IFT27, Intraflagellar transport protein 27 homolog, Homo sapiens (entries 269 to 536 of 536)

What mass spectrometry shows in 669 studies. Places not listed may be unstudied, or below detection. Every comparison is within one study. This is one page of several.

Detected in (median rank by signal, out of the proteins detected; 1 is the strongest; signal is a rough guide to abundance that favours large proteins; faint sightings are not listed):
foreskin fibroblasts  #3500 of 7200 (1 study)
LM2 cells  #3500 of 7100 (1 study)
Burkitt lymphoma tumor  #2900 of 4900 (1 study)
pancreatic neuroendocrine neoplasm  #3500 of 7000 (1 study)
A549-ACE2 cells  #3100 of 5700 (3 studies, 1400 to 3700)
SW480 cells  #3600 of 7400 (6 studies, 3100 to 4100)
SW620 cells  #3500 of 7200 (2 studies, 3400 to 3700)
OE33 cells  #2500 of 3700 (1 study)
MM.1S cells  #3400 of 6800 (3 studies)
osteoblasts  #3500 of 7100 (1 study)
TEX cells  #3400 of 6800 (1 study)
aortic valve  #2600 of 3800 (1 study)
left ventricle  #3000 of 5000 (3 studies, 2400 to 3500)
A549-ACE2 cells (Homo sapiens with Severe acute respiratory syndrome coronavirus 2)  #3200 of 5700 (3 studies, 1500 to 3800)
skin organoid epidermis  #3500 of 7100 (1 study)
melanoma  #3600 of 7400 (2 studies, 2200 to 5000)
A431 cells  #3800 of 8000 (2 studies, 3700 to 3800)
liver  #3000 of 5100 (9 studies, middle half 2800 to 3300)
T-ALL cells  #3600 of 7500 (1 study)
WaGa cells (Homo sapiens with Merkel cell polyomavirus)  #2700 of 4200 (1 study)
bone marrow mesenchymal stromal cells  #3200 of 5800 (1 study)
hepatocytes  #2800 of 4500 (1 study)
Merkel cell carcinoma xenograft tumor (Homo sapiens with Mus musculus)  #4400 of 11000 (1 study)
A549-ACE2 cells (Homo sapiens with Severe acute respiratory syndrome-related coronavirus)  #3200 of 5700 (1 study)
MEG-01 cells  #3600 of 7300 (2 studies, 2300 to 5000)
MDA-MB-231-LM2 cells  #3200 of 5600 (1 study)
anterior lens capsule  #3100 of 5500 (1 study)
SEM cells  #3800 of 8100 (1 study)
TIG-3 cells  #3500 of 6700 (1 study)
Huh7 cells (Homo sapiens with Severe acute respiratory syndrome coronavirus 2)  #3300 of 5900 (2 studies, 2000 to 4600)
HaCaT cells  #3900 of 8400 (3 studies, 2800 to 4100)
SUM159PT cells  #3200 of 5600 (1 study)
jejunal enteroids  #3500 of 6700 (1 study)
endometrium  #2700 of 4000 (1 study)
jejunal enterocytes  #3400 of 6200 (1 study)
OVCAR-8 cells  #3400 of 6000 (1 study)
THP-1 cells  #3400 of 6100 (7 studies, 2400 to 4000)
breast  #3500 of 6600 (2 studies, 3200 to 3900)
ovarian tumor  #3700 of 7300 (3 studies, 3100 to 4500)
MIA PaCa-2 cells  #3500 of 6500 (6 studies, 3200 to 4700)
RPMI-8226 cells  #3400 of 6200 (2 studies, 2400 to 4500)
dermal microvascular endothelial cells  #3600 of 6700 (2 studies, 3100 to 4100)
glioma stem cells  #4100 of 8500 (2 studies, 3800 to 4300)
PNT1A cells  #3200 of 5300 (1 study)
peripheral blood mononuclear cells  #3500 of 6300 (3 studies, 3100 to 3900)
U251 cells  #3600 of 6500 (2 studies, 3500 to 3600)
colon  #3400 of 5800 (2 studies, 2100 to 4600)
T24 cells  #3900 of 7700 (2 studies, 3900 to 4000)
U-937 cells  #3500 of 6100 (4 studies, 1900 to 3900)
colorectal tumor  #4500 of 10000 (1 study)
dermal lymphatic endothelial cells  #3000 of 4600 (1 study)
monocyte-derived macrophages  #3400 of 5700 (3 studies, 2000 to 3500)
SK-MEL-28 cells  #4600 of 11000 (1 study)
urinary bladder  #3000 of 4600 (1 study)
jejunal mucosa  #3600 of 6400 (1 study)
placenta barrier model  #3800 of 7000 (1 study)
ML-2 cells  #3400 of 5800 (1 study)
luminal progenitor cells  #3500 of 5800 (1 study)
AsPC-1 cells  #3700 of 6700 (1 study)
osteosarcoma cells  #3800 of 7100 (1 study)
CaOV3 cells  #3200 of 5000 (1 study)
colon organoids  #3800 of 6800 (1 study)
OCI-AML2 cells  #3300 of 5200 (2 studies, 2800 to 3800)
MCF10A cells  #3900 of 7300 (4 studies, 3200 to 4000)
OV231 cells  #3900 of 7200 (1 study)
skull bone marrow  #3000 of 4300 (1 study)
Huh7 cells  #4100 of 7900 (6 studies, 2700 to 5600)
GP2d cells  #3600 of 6200 (1 study)
SW1463 cells  #4300 of 8600 (1 study)
right atrium  #3400 of 5200 (2 studies, 3200 to 3500)
cancer cell lines  #3900 of 6900 (2 studies, 3800 to 3900)
dentate gyrus  #3300 of 4900 (1 study)
BT-20 cells  #3600 of 6000 (2 studies, 2500 to 4800)
Ewing sarcoma cells  #4000 of 7300 (1 study)
KMS-34 cells  #3200 of 4700 (1 study)
A375 cells  #4000 of 7100 (6 studies, 3000 to 6000)
SaOS-2 cells  #3900 of 7000 (1 study)
1321N1 cells  #4900 of 11000 (1 study)
pluripotent stem cells  #3600 of 5600 (1 study)
liver spheroids  #3700 of 5900 (1 study)
MEL202 R625G-DEG cells  #4300 of 7900 (1 study)
myocardium  #3700 of 6000 (1 study)
white matter  #4000 of 6900 (1 study)
RKO cells  #4100 of 7100 (4 studies, 4000 to 5000)
MCF7 and T47D cells  #4200 of 7400 (1 study)
LGG275 astrocytoma cells  #3500 of 5300 (1 study)
RS4;11 cells  #3700 of 5800 (1 study)
T cells  #3600 of 5400 (1 study)
kidney tubules  #3500 of 5000 (1 study)
MDA-MB-231 cells  #4000 of 6700 (8 studies, middle half 3800 to 4800)
mesenchymal stem cells  #4100 of 6900 (2 studies, 3900 to 4300)
HT-29 cells  #4600 of 8600 (2 studies, 4600 to 4700)
KM12 cells  #4100 of 6700 (1 study)
low-grade serous ovarian carcinoma cell lines  #3700 of 5500 (1 study)
left atrium  #3600 of 5300 (1 study)
OCI-AML5 cells  #3800 of 5900 (1 study)
cultured cancer cells  #4600 of 8300 (1 study)
cerebral cortex  #3800 of 5500 (2 studies, 3700 to 3800)
HFF-1 cells  #3700 of 5400 (3 studies, 1700 to 3800)
NCI-H1568 cells  #4300 of 7200 (1 study)
exocrine pancreas parenchyma  #3900 of 5900 (1 study)
K029A cells  #4200 of 6600 (1 study)
RCC4 cells  #4100 of 6300 (1 study)
BT-549 cells  #4400 of 7200 (2 studies, 4200 to 4600)
EOL-1 cells  #3900 of 5900 (1 study)
microglia  #4400 of 7200 (1 study)
renal proximal tubular epithelial cells  #4600 of 7500 (1 study)
head and neck squamous cell carcinoma tumor  #5000 of 9200 (1 study)
Ramos cells  #4300 of 6600 (3 studies, 2100 to 4600)
SD-1 cells  #4000 of 5700 (1 study)
intestinal organoid monolayers (Homo sapiens with microbial community)  #4200 of 6300 (1 study)
BE(2)-C cells  #4600 of 7400 (1 study)
renal proximal tubular epithelial cells (Homo sapiens with BK polyomavirus)  #4600 of 7500 (1 study)
fibroblasts (Homo sapiens with Murine respirovirus)  #4500 of 7300 (1 study)
HFFF-TERT fibroblasts (Homo sapiens with human cytomegalovirus)  #4000 of 5800 (1 study)
giant cell tumor of bone cells  #4500 of 7000 (1 study)
SNU-423 cells  #4300 of 6600 (1 study)
fibroblasts  #4600 of 7300 (3 studies, 4100 to 4700)
liver metastasis  #4600 of 7000 (1 study)
gastric cancer cell lines  #4800 of 7500 (1 study)
KYSE-270 cells  #5000 of 8300 (1 study)
SU.86.86 cells  #5000 of 7900 (1 study)
kidney tubular epithelial cells  #5300 of 9200 (1 study)
colon goblet cells  #4600 of 6800 (1 study)
urothelial cells  #4800 of 7500 (1 study)
TT cells  #5100 of 8100 (1 study)
JHOC-5 cells  #4700 of 6900 (2 studies, 3500 to 5900)
valve interstitial cells  #4900 of 7600 (1 study)
MAST109 cells  #5400 of 8700 (1 study)
urothelial cells (Homo sapiens with BK polyomavirus)  #5100 of 7500 (1 study)
hippocampal graft (Homo sapiens with Mus musculus)  #5100 of 7600 (1 study)
1BR3-hTERT cells  #5000 of 7400 (1 study)
RC-K8 cells  #5200 of 7800 (1 study)
KCNR cells  #5600 of 8700 (1 study)
NCI-H929 cells  #5600 of 8500 (1 study)
NALM-6 cells  #5500 of 8100 (1 study)
Mast97 cells  #5800 of 8700 (1 study)

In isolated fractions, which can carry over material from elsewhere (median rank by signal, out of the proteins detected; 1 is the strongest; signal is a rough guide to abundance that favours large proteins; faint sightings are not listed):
ARPE-19 cells, extracellular vesicles  #440 of 1700 (1 study)
HEK293F cells, cytosol  #770 of 2900 (1 study)
IMR-90 cells, soluble fraction  #1200 of 7100 (1 study)
fibroblasts, cytosol (Homo sapiens with Murine respirovirus)  #1300 of 5900 (1 study)
HEK293F cells, cytoplasm  #1200 of 5700 (1 study)
fibroblasts, cytosol  #1300 of 6100 (1 study)
angular gyrus, sarkosyl-insoluble fraction  #1800 of 7500 (1 study)

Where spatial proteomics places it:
cytosol  U2OS cells, Flp-In 293 cells, HEK293 cells, SGBS adipocytes, iNeurons, A549 cells

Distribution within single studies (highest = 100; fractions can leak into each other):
haematopoietic and lymphoid cancer cell lines 100, prostate cancer cell lines 76, kidney cancer cell lines 67, skin cancer cell lines 64, down to soft tissue cancer cell lines 30
LCC2 cells 100, HCC1569 cells 99, HCC70 cells 87, HCC1937 cells 79, down to HCC1187 cells 32
MDA-MB-157 cells 100, T47D cells 89, HCC1419 cells 89, BT-20 cells 62, down to CAL-51 cells 33
MDA-MB-453 cells 100, SUM185PE cells 87, MDA-MB-468 cells 73, HCC1937 cells 72, down to HCC1599 cells 15
embryoid bodies 100, embryonic stem cells 88, foreskin fibroblasts 57
Caki-2 cells 100, A-498 cells 50, ACHN cells 19, Caki-1 cells 11, down to ECRF24 cells 10
SKM-1 cells 100, ML-2 cells 82, OCI-AML3 cells 73, MV4-11 cells 72, down to PLB-985 cells 12
SK-MEL-3 cells 100, SK-MEL-1 cells 97, SH-4 cells 57, G-361 cells 55, down to RPMI-7951 cells 40
Kasumi-10 cells 100, DND-41 cells 96, KARPAS-45 cells 96, REH cells 93, down to ALL-SIL cells 23
COR-L24 cells 100, TT cells 16, SU.86.86 cells 15, KYSE-270 cells 13
HEK293T cells 100, CAL-33 cells 50, Jurkat cells 48, SK-N-AS cells 21
HLF cells 100, SNU-182 cells 77, HuH-6 cells 69, HLE cells 63, down to HepG2 cells 1
NCI-H2030 cells 100, LPS141 cells 84, NCI-H1975 cells 83, Jurkat cells 57, down to BLM cells 4
Panc 10.05 cells 100, PANC-1 cells 67, SW1990 cells 63, HPAC cells 50, down to AsPC-1 cells 33
LNCaP cells 100, HEK293 cells 72, MCF7 cells 43, U2OS cells 31, down to K562 cells 1
HLF cells 100, PH5CM-LTb1 cells 85, PH5CH-LTm cells 78, SNU-182 cells 78, down to HepG2 cells 1
fractions of neural stem cells: cytosol 100, whole 91, nucleus 33
NOMO-1 cells 100, MOLM-16 cells 66, K562 cells 9

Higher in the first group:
22Rv1 prostate cancer cells vs benign RWPE-1 cells, both in MEM — human 22Rv1 prostate cancer cells vs human RWPE-1 benign prostate epithelial cells — 3× (n=3)
EBV infection (4 days) vs uninfected — primary B cells isolated from human peripheral blood and cultured — 1.3× (n=3)
EBV infection (14 days) vs uninfected — primary B cells isolated from human peripheral blood and cultured — 1.6× (n=3)
EBV infection (28 days) vs uninfected — primary B cells isolated from human peripheral blood and cultured — 1.7× (n=3)
SARS-CoV-2 infection (24 h) vs mock — human Calu-3 cells — 1.7× (n=3)
cortical organoids (IDMA medium) vs undifferentiated iPSCs — 10-week cortical organoids differentiated from human induced pluripotent stem cells vs human induced pluripotent stem cells (UCLiOO017-A-1 line) — 2× (n=3)
cortical organoids (BrainPhys medium) vs undifferentiated iPSCs — 10-week cortical organoids differentiated from human induced pluripotent stem cells vs human induced pluripotent stem cells (UCLiOO017-A-1 line) — 2.1× (n=3)
FBL knockdown vs scrambled control, 96 h — cultured human cells — 1.4× (n=3)
30 days of differentiation vs undifferentiated stem cells — human neocortex-derived neuroepithelial stem cell cultures — 4.8× (n=3)
60 days of differentiation vs undifferentiated stem cells — human neocortex-derived neuroepithelial stem cell cultures — 3.1× (n=3)
90 days of differentiation vs undifferentiated stem cells — human neocortex-derived neuroepithelial stem cell cultures — 2.8× (n=3)
120 days of differentiation vs undifferentiated stem cells — human neocortex-derived neuroepithelial stem cell cultures — 2.7× (n=2)
CSC-enriched spheroids in serum-free 3D culture vs adherent parental cells in serum-containing medium — human HCT116 colorectal cancer cells — 2.3× (n=3)
E326K GCase overexpression vs empty vector — human Flp-In T-REx HEK293 cells inducibly expressing V5-FLAG-tagged GCase or empty vector — 1.5× (n=2)
doxycycline induction of GFP-TDP-43 wild type vs uninduced — human HEK-293 cells with a doxycycline-inducible GFP-TDP-43 wild type transgene — 1.6× (n=4)
PHD2 and GSTP1 double knockout vs control — human HT29 colorectal cancer cells — 1.9× (n=3)
day 2 vs day 0 of neuronal differentiation — H9 human embryonic stem cells differentiating into induced neurons by NGN2 induction — 1.4× (n=2)
day 4 vs day 0 of neuronal differentiation — H9 human embryonic stem cells differentiating into induced neurons by NGN2 induction — 1.6× (n=2)
day 6 vs day 0 of neuronal differentiation — H9 human embryonic stem cells differentiating into induced neurons by NGN2 induction — 1.5× (n=2)
day 8 vs day 0 of neuronal differentiation — H9 human embryonic stem cells differentiating into induced neurons by NGN2 induction — 2.1× (n=2); this study has 8 more such comparisons
day 7 of neuronal induction vs undifferentiated iPSCs — human iPSC-derived cells carrying doxycycline-inducible NGN2, cultured feeder-free — 1.9× (n=3)
day 14 of neuronal induction vs undifferentiated iPSCs — human iPSC-derived cells carrying doxycycline-inducible NGN2, cultured feeder-free — 1.8× (n=3)
differentiation day 3 (72 h) vs proliferating myoblasts (day -1) — immortalized human KM155C25 skeletal muscle satellite cells — 1.4× (n=3)
differentiation day 4 (96 h) vs proliferating myoblasts (day -1) — immortalized human KM155C25 skeletal muscle satellite cells — 1.5× (n=3)
MALAT1 knockdown vs negative control — human LM3 hepatocellular carcinoma cells — quantified only in MALAT1 knockdown (n=3)
LNCaP prostate cancer cells vs benign RWPE-1 cells, both in MEM — human LNCaP prostate cancer cells vs human RWPE-1 benign prostate epithelial cells — 3.1× (n=3)
day 15 of differentiation vs day 0, wild type — human LUHMES cells differentiated towards neurons in culture — quantified only in WT day 15 (n=3)
palbociclib (7 days) vs DMSO, in serum-containing medium — human MDA-MB-231 breast cancer cells — 1.6× (n=2)
palbociclib (7 days) vs DMSO, serum-free medium for the last 24 h — human MDA-MB-231 breast cancer cells — 1.5× (n=3)
IGF1 supplementation vs none, day 5 of differentiation — primary human myotubes differentiated in culture from skeletal muscle myoblasts in serum-free medium — 3.6× (n=4)
IGF1 supplementation vs none, day 7 of differentiation — primary human myotubes differentiated in culture from skeletal muscle myoblasts in serum-free medium — 2.2× (n=4)
IGF1 supplementation vs none, day 8 of differentiation — primary human myotubes differentiated in culture from skeletal muscle myoblasts in serum-free medium — 2.2× (n=4)
IGF1 supplementation vs none, day 9 of differentiation — primary human myotubes differentiated in culture from skeletal muscle myoblasts in serum-free medium — 2.9× (n=4); this study has 2 more such comparisons
SETDB1 knockdown vs control siRNA, both with TGFb1 — conditioned medium of immortalized Duchenne muscular dystrophy human myotubes — quantified only in siSETDB1 + TGFb (n=3)
day 21 neural stem cells vs day 0 iPSCs — 3D neural stem cell spheroids derived from human SBAD2 iPSCs by neural induction vs human SBAD2 induced pluripotent stem cells — 1.9× (n=5)
PC3 prostate cancer cells vs benign RWPE-1 cells, both in MEM — human PC3 prostate cancer cells vs human RWPE-1 benign prostate epithelial cells — 2.6× (n=3)
day 3 vs day 0 of neuronal induction, 2D culture — human ReNcell neural stem cells differentiated into neurons — 1.7× (n=2)
day 8 vs day 0 of neuronal induction, 2D culture — human ReNcell neural stem cells differentiated into neurons — 2.1× (n=2)
day 18 vs day 0 of neuronal induction, 2D culture — human ReNcell neural stem cells differentiated into neurons — 1.8× (n=2)
10 µM TBBPA vs DMSO (8 days) — in vitro differentiated human SGBS adipocytes — 1.8× (n=4)
10 µM TBBPS vs DMSO (8 days) — in vitro differentiated human SGBS adipocytes — 1.6× (n=4)
10 µM TCBPA vs DMSO (8 days) — in vitro differentiated human SGBS adipocytes — 1.6× (n=4)
differentiated vs undifferentiated, wild type — human SH-SY5Y neuroblastoma cells — 1.7× (n=3)
DON vs untreated — human U1 promonocytic cells latently infected with HIV-1 — 1.3× (n=3)
DON vs untreated — human U937 promonocytic cells — 1.3× (n=3)
etoposide-resistant WERI-ETOR vs parental WERI-RB1 — human WERI-RB1 retinoblastoma cells — 3.1× (n=5)

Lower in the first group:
PeS-9 (4 µM, 4 h) vs DMSO vehicle — human 22Rv1 prostate cancer cells — 1.5× (n=3)
thalidomide-degrader-resistant vs parental — human A1847 ovarian cancer cells — 1.5× (n=4)
term vs second trimester gestation — extracellular vesicles isolated from human amniotic fluid — 1.6× (n=6)
doxycycline-induced EWSR1-ERG knockdown vs untreated — human CHLA-25 Ewing sarcoma cells with doxycycline-inducible EWSR1-ERG shRNA — 1.6× (n=3)
STIL vs FOXJ1-negative epithelium — laser-microdissected epithelial cells from human fallopian tube lesions and high-grade serous carcinoma — 2.6× (n=8)
p53 signature vs FOXJ1-negative epithelium — laser-microdissected epithelial cells from human fallopian tube lesions and high-grade serous carcinoma — 2.7× (n=5)
invasive carcinoma vs FOXJ1-negative epithelium — laser-microdissected epithelial cells from human fallopian tube lesions and high-grade serous carcinoma — 2.9× (n=6)
BRG1 knockout after 8 months vs early time point — human HCT116 colorectal cancer cells — 1.3× (n=2)
indisulam (24 h) vs DMSO — human HCT116 cells — 2.2× (n=6)
MRPS27 knockout vs wild type — human HEK293 cells — 1.9× (n=4)
COX6B1 knockout vs wild type — human HEK293 cells — 1.5× (n=3)
HCMV infection (72 h) vs mock, in wild-type cells — human HFF-1 foreskin fibroblasts — 1.6× (n=4)
MG132 (from 2 h after infection) vs no MG132, in vaccinia virus infection at 12 h — human HFFF-TERT fibroblasts — 1.3× (n=3)
Torin2 (24 h) vs DMSO — human HMC3 microglial cells — 1.6× (n=3)
day 4 of differentiation vs day 0 iPSCs — human Ff-I01 iPSCs differentiated into hepatocyte-like cells in 2D culture — 1.4× (n=2)
day 7 of differentiation vs day 0 iPSCs — human Ff-I01 iPSCs differentiated into hepatocyte-like cells in 2D culture — 2.8× (n=3)
day 9 of differentiation vs day 0 iPSCs — human Ff-I01 iPSCs differentiated into hepatocyte-like cells in 2D culture — 2.6× (n=3)
day 11 of differentiation vs day 0 iPSCs — human Ff-I01 iPSCs differentiated into hepatocyte-like cells in 2D culture — 3.4× (n=3); this study has 3 more such comparisons
chronic BRAF-inhibitor resistant vs parental, both DMSO-treated — human K029A melanoma cells — 2.4× (n=3)
tamoxifen-resistant (TAMR) vs parental, both serum-starved and unstimulated — human MCF7 breast cancer cells — 1.8× (n=3)
day 59 duct-like organoids vs day 13 pancreatic progenitors — pancreatic cells differentiated in vitro from human embryonic stem cell line HUES8 — 1.6× (n=3)
signet ring carcinoma cells vs non-cancerous epithelial cells — laser-microdissected cells from formalin-fixed prostate tissue of a patient with signet ring cell carcinoma — 1.9× (n=3)
Semliki Forest virus infection vs mock — human THP-1 cells — 1.7× (n=4)

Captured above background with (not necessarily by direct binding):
RAF1 catalytic domain-TurboID vs GFP-TurboID, both in full medium — streptavidin pull-downs of biotinylated proteins from human cells with doxycycline-inducible TurboID fusions — 2.1× (n=3)
RAF1 catalytic domain-TurboID vs GFP-TurboID, both amino acid starved for 30 min — streptavidin pull-downs of biotinylated proteins from human cells with doxycycline-inducible TurboID fusions — 2.2× (n=3)
FAME immunoprecipitation vs negative control immunoprecipitation — immunoprecipitates from human HEK293 cells expressing mouse FAME — quantified only in FAME IP (n=6)
AMP-Rlig1 pull-down vs bead control, unstressed cells — pull-downs with recombinant AMP-Rlig1 from lysates of human HEK293 Rlig1-knockout cells vs pull-downs with beads alone from lysates of human HEK293 Rlig1-knockout cells — 7.2× (n=3)
AMP-Rlig1 pull-down vs bead control, menadione-treated cells — pull-downs with recombinant AMP-Rlig1 from lysates of human HEK293 Rlig1-knockout cells vs pull-downs with beads alone from lysates of human HEK293 Rlig1-knockout cells — 11× (n=3)
GFP-TRIB3 pull-down vs GFP alone — anti-GFP pull-downs from human HEK293T cells transiently expressing GFP-fusion proteins — quantified only in TRIB3 WT (n=3)
GFP-TRIB3 N-terminal deletion pull-down vs GFP alone — anti-GFP pull-downs from human HEK293T cells transiently expressing GFP-fusion proteins — quantified only in TRIB3 dN (n=3)
GFP-TRIB3 C-terminal deletion pull-down vs GFP alone — anti-GFP pull-downs from human HEK293T cells transiently expressing GFP-fusion proteins — quantified only in TRIB3 dC (n=3)
FLAG-TTC30A pull-down vs untagged Cas9 control pull-down — anti-FLAG pull-downs from human HEK293T cells — 52× (n=6)
FLAG-TTC30B pull-down vs untagged Cas9 control pull-down — anti-FLAG pull-downs from human HEK293T cells — 14× (n=6)
FLAG-TTC30A pull-down vs untagged control — anti-FLAG pull-downs from human HEK293T cells, serum starved for 16 h — 52× (n=6)
FLAG-TTC30B pull-down vs untagged control — anti-FLAG pull-downs from human HEK293T cells, serum starved for 16 h — 14× (n=6)
LCA5 pull-down vs RAF1 control pull-down, in Cas9 control cells — Strep/FLAG-tag pull-downs from human HEK293T cells — 42× (n=4)
IFT88 pull-down vs RAF1 control pull-down, in Cas9 control cells — Strep/FLAG-tag pull-downs from human HEK293T cells — 10× (n=4); this study has 3 more such comparisons
with hydroxylamine vs without hydroxylamine — acyl-biotin exchange pull-downs from human HEK293T cells — 110× (n=2)
TTC30A wild type pull-down vs RAF1 control pull-down — Strep-Tactin pull-downs from human HEK293T cells transiently transfected with Strep/FLAG-tagged bait — 17× (n=6)
TTC30B wild type pull-down vs RAF1 control pull-down — Strep-Tactin pull-downs from human HEK293T cells transiently transfected with Strep/FLAG-tagged bait — 5.7× (n=6)
TTC30A wild type pull-down vs control-transfected cells — Strep-Tactin pull-downs from human HEK293T cells — 160× (n=6)
TTC30B wild type pull-down vs control-transfected cells — Strep-Tactin pull-downs from human HEK293T cells — 35× (n=6)
endocytosed biotinylated capture vs control capture, normoxia — streptavidin pull-downs from human U87MG glioma cells — 2.9× (n=3)

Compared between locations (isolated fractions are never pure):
nucleus vs cytosol, resting cells — Homo sapiens CD4+ T cells — 4.6× lower (n=3)
membrane/organelle fraction vs cytosol, resting cells — Homo sapiens CD4+ T cells — 3.4× lower (n=3)
cultured fibroblasts vs cultured keratinocytes — Homo sapiens — 2.9× higher (n=5)
FOXJ1-positive vs FOXJ1-negative epithelium — laser-microdissected epithelial cells from human fallopian tube lesions and high-grade serous carcinoma — 3.3× higher (n=25)
foreskin fibroblasts vs H9 embryonic stem cells — Homo sapiens — 1.4× lower (n=3)
foreskin fibroblasts vs HS980 embryonic stem cells — Homo sapiens — 1.5× lower (n=3)
nuclear fraction vs cytoplasmic fraction — Homo sapiens HEK293F cells — 4.8× lower (n=4)
HepG2 cells vs PH5CH hepatocytes — Homo sapiens — 350× lower (n=3)
HT-29 cells vs iPSCs — Homo sapiens — 2.1× lower (n=3)
Huh-7 Lunet hepatoma cells vs HEK293 cells — Homo sapiens — quantified only in HEK293 (n=4)
hiPS cells vs HEK293 cells, both carrying inducible KRAB-dCas9 — Homo sapiens — 2.4× lower (n=3)
nucleus vs whole cell input — human neural stem cells — 2.5× lower (n=4)
nucleus vs cytosol — human neural stem cells — 2.9× lower (n=4)
hSYN1::dTomato+ neurons vs SOX2::EGFP+ progenitors at day 90 — Homo sapiens — 1.4× lower (n=3)
hSYN1::dTomato+ neurons vs SOX2::EGFP+ progenitors at day 120 — Homo sapiens — 1.3× lower (n=3)
islets vs exocrine tissue, non-pregnant — Homo sapiens — 1.5× higher (n=6)